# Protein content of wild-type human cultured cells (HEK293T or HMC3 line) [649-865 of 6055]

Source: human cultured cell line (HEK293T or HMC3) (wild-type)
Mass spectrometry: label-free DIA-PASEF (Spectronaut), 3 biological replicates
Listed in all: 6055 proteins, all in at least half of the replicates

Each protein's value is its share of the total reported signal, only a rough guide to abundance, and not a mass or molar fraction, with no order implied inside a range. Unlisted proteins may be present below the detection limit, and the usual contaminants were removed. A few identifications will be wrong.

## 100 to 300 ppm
gene,protein_name
ABCF2,ATP-binding cassette sub-family F member 2
ACAT1,"Acetyl-CoA acetyltransferase, mitochondrial"
ACAT2,"Acetyl-CoA acetyltransferase, cytosolic"
ACOT7,Cytosolic acyl coenzyme A thioester hydrolase
ACTN4,Alpha-actinin-4
ACTR2,Actin-related protein 2
AK1,Adenylate kinase isoenzyme 1
ANP32E,Acidic leucine-rich nuclear phosphoprotein 32 family member E
AP1B1,AP-1 complex subunit beta-1
ARCN1,Coatomer subunit delta
ARL3,ADP-ribosylation factor-like protein 3
ATP1B3,Sodium/potassium-transporting ATPase subunit beta-3
ATP5F1C,"ATP synthase F(1) complex subunit gamma, mitochondrial"
ATP5PB,"ATP synthase peripheral stalk subunit b, mitochondrial"
ATP6V1A,V-type proton ATPase catalytic subunit A
BOP1,Ribosome biogenesis protein BOP1
CALU,Calumenin
CAPZA2,F-actin-capping protein subunit alpha-2
CBR1,Carbonyl reductase [NADPH] 1
CDKN2A,Cyclin-dependent kinase inhibitor 2A
CDV3,Protein CDV3 homolog
CHCHD2,Coiled-coil-helix-coiled-coil-helix domain-containing protein 2
CHCHD3,MICOS complex subunit MIC19
CHMP4B,Charged multivesicular body protein 4b
CHORDC1,Cysteine and histidine-rich domain-containing protein 1
CLINT1,Clathrin interactor 1
CLNS1A,Methylosome subunit pICln
CLTB,Clathrin light chain B
CNPY2,Protein canopy homolog 2
COX2,Cytochrome c oxidase subunit 2
CPNE3,Copine-3
CSNK2A1,Casein kinase II subunit alpha
CSTF2,Cleavage stimulation factor subunit 2
CSTF3,Cleavage stimulation factor subunit 3
CTSD,Cathepsin D
CYRIB,CYFIP-related Rac1 interactor B
DAZAP1,DAZ-associated protein 1
DBN1,Drebrin
DDX47,Probable ATP-dependent RNA helicase DDX47
DENR,Density-regulated protein
DIS3,Exosome complex exonuclease RRP44
DLAT,"Dihydrolipoyllysine-residue acetyltransferase component of pyruvate dehydrogenase complex, mitochondrial"
DLD,"Dihydrolipoyl dehydrogenase, mitochondrial"
DNAJA2,DnaJ homolog subfamily A member 2
DNAJC9,DnaJ homolog subfamily C member 9
DRG1,Developmentally-regulated GTP-binding protein 1
DYNC1LI1,Cytoplasmic dynein 1 light intermediate chain 1
EIF1AX,"Eukaryotic translation initiation factor 1A, X-chromosomal"
EIF2B5,Translation initiation factor eIF2B subunit epsilon
EIF2S2,Eukaryotic translation initiation factor 2 subunit 2
EIF3F,Eukaryotic translation initiation factor 3 subunit F
EIF3J,Eukaryotic translation initiation factor 3 subunit J
ELOB,Elongin-B
ENAH,Protein enabled homolog
EZR,Ezrin
FAF2,FAS-associated factor 2
FHL1,Four and a half LIM domains protein 1
FMC1,Protein FMC1 homolog
FMR1,Fragile X messenger ribonucleoprotein 1
FUBP3,Far upstream element-binding protein 3
G6PD,Glucose-6-phosphate 1-dehydrogenase
GCN1,Stalled ribosome sensor GCN1
GET3,ATPase GET3
GMFB,Glia maturation factor beta
GNB2,Guanine nucleotide-binding protein G(I)/G(S)/G(T) subunit beta-2
H2AX,Histone H2AX
HADHB,"Trifunctional enzyme subunit beta, mitochondrial"
HAT1,Histone acetyltransferase type B catalytic subunit
HDDC2,5'-deoxynucleotidase HDDC2
HMBS,Porphobilinogen deaminase
HMGA1,High mobility group protein HMG-I/HMG-Y
HMGB2,High mobility group protein B2
HNRNPH2,Heterogeneous nuclear ribonucleoprotein H2
HNRNPH3,Heterogeneous nuclear ribonucleoprotein H3
HSD17B4,Peroxisomal multifunctional enzyme type 2
HSPA4L,Heat shock 70 kDa protein 4L
HSPB1,Heat shock protein beta-1
IARS2,"Isoleucine--tRNA ligase, mitochondrial"
IDH3A,"Isocitrate dehydrogenase [NAD] subunit alpha, mitochondrial"
IDI1,Isopentenyl-diphosphate Delta-isomerase 1
INCENP,Inner centromere protein
IPO7,Importin-7
IPO9,Importin-9
IQGAP1,Ras GTPase-activating-like protein IQGAP1
JPT1,Jupiter microtubule associated homolog 1
KARS1,Lysine--tRNA ligase
KICS2,KICSTOR subunit 2
KPNA6,Importin subunit alpha-7
LMNA,Prelamin-A/C
LMNB2,Lamin-B2
LRRC47,Leucine-rich repeat-containing protein 47
LSM5,U6 snRNA-associated Sm-like protein LSm5
LSM8,U6 snRNA-associated Sm-like protein LSm8
MANF,Mesencephalic astrocyte-derived neurotrophic factor
MAPK1,Mitogen-activated protein kinase 1
MIF,Macrophage migration inhibitory factor
MKI67,Proliferation marker protein Ki-67
MRTO4,mRNA turnover protein 4 homolog
MSH2,DNA mismatch repair protein Msh2
MTA2,Metastasis-associated protein MTA2
NAA50,"N-alpha-acetyltransferase 50, NatE catalytic subunit"
NARS1,"Asparagine--tRNA ligase, cytoplasmic"
NDUFA13,NADH dehydrogenase [ubiquinone] 1 alpha subcomplex subunit 13
NDUFA8,NADH dehydrogenase [ubiquinone] 1 alpha subcomplex subunit 8
NOP56,Nucleolar protein 56
NOP58,Nucleolar protein 58
NPEPPS,Puromycin-sensitive aminopeptidase
NUDT21,Cleavage and polyadenylation specificity factor subunit 5
NUDT5,ADP-sugar pyrophosphatase
NUP93,Nuclear pore complex protein Nup93
PCMT1,Protein-L-isoaspartate(D-aspartate) O-methyltransferase
PCNP,PEST proteolytic signal-containing nuclear protein
PFDN6,Prefoldin subunit 6
PGM1,Phosphoglucomutase-1
PGP,Glycerol-3-phosphate phosphatase
PNP,Purine nucleoside phosphorylase
POLD1,DNA polymerase delta catalytic subunit
POLE3,DNA polymerase epsilon subunit 3
PPA2,"Inorganic pyrophosphatase 2, mitochondrial"
PPP2CB,Serine/threonine-protein phosphatase 2A catalytic subunit beta isoform
PRDX4,Peroxiredoxin-4
PRPF31,U4/U6 small nuclear ribonucleoprotein Prp31
PRPF6,Pre-mRNA-processing factor 6
PSAP,Prosaposin
PSIP1,PC4 and SFRS1-interacting protein
PSMA2,Proteasome subunit alpha type-2
PSMA3,Proteasome subunit alpha type-3
PSMB2,Proteasome subunit beta type-2
PSMC6,26S proteasome regulatory subunit 10B
PSMD1,26S proteasome non-ATPase regulatory subunit 1
PSMD2,26S proteasome non-ATPase regulatory subunit 2
PSMD3,26S proteasome non-ATPase regulatory subunit 3
PSMD6,26S proteasome non-ATPase regulatory subunit 6
PSMF1,Proteasome inhibitor PI31 subunit
PSPC1,Paraspeckle component 1
PYGB,"Glycogen phosphorylase, brain form"
Q53FA3,"cDNA FLJ56386, highly similar to Heat shock 70 kDa protein 1L"
Q53GL6,"cDNA FLJ77421, highly similar to Homo sapiens autoantigen p542 mRNA"
QARS1,Glutamine--tRNA ligase
RAB2A,Ras-related protein Rab-2A
RBM3,RNA-binding protein 3
RCN2,Reticulocalbin-2
RPA1,Replication protein A 70 kDa DNA-binding subunit
RPS15,Small ribosomal subunit protein uS19
RRM1,Ribonucleoside-diphosphate reductase large subunit
RRP1B,Ribosomal RNA processing protein 1 homolog B
RRS1,Ribosome biogenesis regulatory protein homolog
RSL1D1,Ribosomal L1 domain-containing protein 1
RTN3,Reticulon-3
RTN4,Reticulon-4
S100A13,Protein S100-A13
SAE1,SUMO-activating enzyme subunit 1
SBDS,Ribosome maturation protein SBDS
SCAMP3,Secretory carrier-associated membrane protein 3
SCD,Stearoyl-CoA desaturase
SDHA,"Succinate dehydrogenase [ubiquinone] flavoprotein subunit, mitochondrial"
SEC13,Protein SEC13 homolog
SEC23A,Protein transport protein Sec23A
SEC61A1,Protein transport protein Sec61 subunit alpha isoform 1
SEPTIN2,Septin-2
SGTA,Small glutamine-rich tetratricopeptide repeat-containing protein alpha
SLC16A1,Monocarboxylate transporter 1
SLC25A11,Mitochondrial 2-oxoglutarate/malate carrier protein
SLIRP,"SRA stem-loop-interacting RNA-binding protein, mitochondrial"
SMARCA5,SWI/SNF-related matrix-associated actin-dependent regulator of chromatin subfamily A member 5
SMC1A,Structural maintenance of chromosomes protein 1A
SMC4,Structural maintenance of chromosomes protein 4
SNRPB/SNRPN,Small nuclear ribonucleoprotein-associated proteins B and B'
SNRPB2,U2 small nuclear ribonucleoprotein B''
SNRPC,U1 small nuclear ribonucleoprotein C
SNRPE,Small nuclear ribonucleoprotein E
SRI,Sorcin
SRRT,Serrate RNA effector molecule homolog
SRSF11,Serine/arginine-rich splicing factor 11
SSR1,Translocon-associated protein subunit alpha
STT3A,Dolichyl-diphosphooligosaccharide--protein glycosyltransferase subunit STT3A
SYNE1,Nesprin-1
TCEA1,Transcription elongation factor A protein 1
TCOF1,Treacle protein
TFG,Protein TFG
THRAP3,Thyroid hormone receptor-associated protein 3
TIMM50,Mitochondrial import inner membrane translocase subunit TIM50
TIMM8B,Mitochondrial import inner membrane translocase subunit Tim8 B
TMEM33,Transmembrane protein 33
TNPO1,Transportin-1
TOMM34,Mitochondrial import receptor subunit TOM34
TOP2A,DNA topoisomerase 2-alpha
TOP2B,DNA topoisomerase 2-beta
TPD52L2,Tumor protein D54
TPM1,Tropomyosin 1
TRA2B,Transformer-2 protein homolog beta
TTLL12,Tubulin--tyrosine ligase-like protein 12
TYMS,Thymidylate synthase
UBAP2L,Ubiquitin-associated protein 2-like
UBE2E3,Ubiquitin-conjugating enzyme E2 E3
UBE2I,SUMO-conjugating enzyme UBC9
UBE2K,Ubiquitin-conjugating enzyme E2 K
UBE2L3,Ubiquitin-conjugating enzyme E2 L3
UBE2O,(E3-independent) E2 ubiquitin-conjugating enzyme
UBR4,E3 ubiquitin-protein ligase UBR4
UQCRC2,"Cytochrome b-c1 complex subunit 2, mitochondrial"
UQCRFS1,"Cytochrome b-c1 complex subunit Rieske, mitochondrial"
USO1,General vesicular transport factor p115
USP39,Ubiquitin carboxyl-terminal hydrolase 39
USP5,Ubiquitin carboxyl-terminal hydrolase 5
UTP14A,U3 small nucleolar RNA-associated protein 14 homolog A
VAT1,Synaptic vesicle membrane protein VAT-1 homolog
VDAC3,Non-selective voltage-gated ion channel VDAC3
VPS26A,Vacuolar protein sorting-associated protein 26A
WDR1,"WD repeat domain 1, isoform CRA_a"
XPO5,Exportin-5
XRN2,5'-3' exoribonuclease 2
YBX3,Y-box-binding protein 3
YTHDF2,YTH domain-containing family protein 2
ZNF207,BUB3-interacting and GLEBS motif-containing protein ZNF207
ZNF326,DBIRD complex subunit ZNF326
ZRANB2,Zinc finger Ran-binding domain-containing protein 2